Gallus gallus IPO11 Importin N-terminal domain-containing protein [A0A1D5NW32]

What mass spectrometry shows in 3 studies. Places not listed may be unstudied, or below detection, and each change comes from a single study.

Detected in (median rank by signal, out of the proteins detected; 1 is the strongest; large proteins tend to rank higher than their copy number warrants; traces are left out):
* DT40 cells [no. 830 of 4100 (1 study)]
* midbrain [no. 2300 of 5800 (1 study)]
* chondrogenic micromass culture [no. 2600 of 5900 (1 study)]